== Mitochondrial protein import protein MAS5 (YDJ1), Saccharomyces cerevisiae ==

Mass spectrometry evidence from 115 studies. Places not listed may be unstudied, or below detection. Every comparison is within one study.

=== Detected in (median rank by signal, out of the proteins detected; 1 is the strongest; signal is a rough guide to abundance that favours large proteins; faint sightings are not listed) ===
cultured cells — #280 of 2800 (97 studies, middle half 220 to 380)
colonies — #300 of 2500 (1 study)
meiotic cells — #460 of 2600 (1 study)

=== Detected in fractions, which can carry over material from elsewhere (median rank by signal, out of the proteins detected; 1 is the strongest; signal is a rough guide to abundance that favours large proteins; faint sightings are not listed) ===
cultured cells, nucleus — #86 of 3400 (2 studies, 35 to 140)
cultured cells, chromatin — #99 of 4300 (2 studies, 37 to 160)
cultured cells, ribosomes — #87 of 1900 (1 study)
cultured cells, insoluble fraction — #150 of 3000 (2 studies, 110 to 180)
cultured cells, 1,000 g pellet — #170 of 3900 (1 study)
cultured cells, 12,000 g pellet — #170 of 3600 (1 study)
cultured cells, 24,000 g pellet — #160 of 3400 (1 study)
cultured cells, 6,000 g pellet — #180 of 4000 (1 study)
cultured cells, 3,000 g pellet — #190 of 3900 (1 study)
cultured cells, 78,000 g pellet — #180 of 2800 (1 study)
cultured cells, vacuolar membrane — #240 of 2600 (1 study)
cultured cells, cytosol — #270 of 2600 (1 study)
cultured cells, crude membranes — #320 of 3500 (1 study)
cultured cells, vacuoles — #230 of 1600 (2 studies, 110 to 340)
cultured cells, soluble fraction — #350 of 2200 (4 studies, 220 to 420)
cultured cells, mitochondria — #510 of 3000 (3 studies, 71 to 750)
cultured cells, carbonate-washed membranes — #680 of 2900 (1 study)

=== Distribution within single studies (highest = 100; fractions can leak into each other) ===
fractions of cultured cells: crude membranes 100, whole 77, carbonate-washed membranes 57, ER membranes, Rtn1 immunoisolation 52
fractions of cultured cells: 100 kDa filter retentate 100, 30 kDa filter retentate 65, 50 kDa filter retentate 45
fractions of cultured cells: 1,000 g pellet 100, 3,000 g pellet 95, 24,000 g pellet 76, 12,000 g pellet 75, down to cytosol 47

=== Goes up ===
Saccharomyces cerevisiae cells in culture, treated with bortezomib; heat stress 37 °C for 30 min vs 25 °C, both with bortezomib: 1.6x (n=3)
Saccharomyces cerevisiae cells in culture, treated with bortezomib; heat stress 42 °C for 30 min vs 25 °C, both with bortezomib: 1.6x (n=3)
Saccharomyces cerevisiae BY4741 cells grown in YPD; 41°C for 4 h vs 25°C, in wild-type: 1.6x (n=3)
formaldehyde cross-linked total lysate (low-speed clarified) of Saccharomyces cerevisiae cells expressing Myc-tagged Tpk3; heat stress (39 C) vs unstressed: 1.6x (n=3)
mitochondria isolated from Saccharomyces cerevisiae YPH499 cells; 37 °C vs 23 °C in wild type: 1.9x (n=4)

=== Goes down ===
Saccharomyces cerevisiae chemostat cultures at dilution rate 0.2 per hour; nitrogen limitation (C/N 30) vs carbon limitation: 1.4x (n=2)
Saccharomyces cerevisiae cells; 37 °C for 60 min vs 25 °C, Hsf1-depleted Msn2/4-deleted cells: 1.7x (n=3)
Saccharomyces cerevisiae cells; Hsf1 depletion with Msn2/Msn4 deletion vs wild type, at 37 °C for 60 min: 2.3x (n=2)
Saccharomyces cerevisiae cells; ethanol vs glucose as carbon source, wild type: 1.7x (n=4)

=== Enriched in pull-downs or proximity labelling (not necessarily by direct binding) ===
cobalt-affinity pull-downs from UV-irradiated Saccharomyces cerevisiae W303 cells; His-Hsc82 pull-down vs untagged strain pull-down: 2.6x (n=3)
cobalt-affinity pull-downs from UV-irradiated Saccharomyces cerevisiae W303 cells; His-Hsp90-Bpa pull-down vs untagged strain pull-down: 4.1x (n=3)
GFP-trap pull-downs from Saccharomyces cerevisiae W303 cells; Mcm4-GFP pull-down vs untagged control, both untreated: 2.8x (n=4)
GFP-Trap pull-downs from baker's yeast cells; Pwp2-GFP pull-down vs GFP alone, both with b2-DHFR clogger induced: 2.5x (n=4)

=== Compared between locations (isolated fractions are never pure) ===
high-speed sedimentation fractions of cross-linked lysate of Saccharomyces cerevisiae cells expressing Myc-tagged Tpk3; pellet vs supernatant fraction, unstressed: 1.7x lower (n=3)
Saccharomyces cerevisiae cells expressing Elo3 bait grown in SCD complete medium; Elo3-isolated ER membranes vs whole cell lysate: 1.8x lower (n=3)
Saccharomyces cerevisiae cells expressing Rtn1 bait grown in SCD complete medium; Rtn1-isolated ER membranes vs whole cell lysate: 1.9x lower (n=3)

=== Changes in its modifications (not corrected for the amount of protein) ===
T183 phosphorylation (P25491): Saccharomyces cerevisiae cells grown in SD medium; 8 days of starvation vs exponential growth, both untreated: quantified only in day 8 untreated (n=3)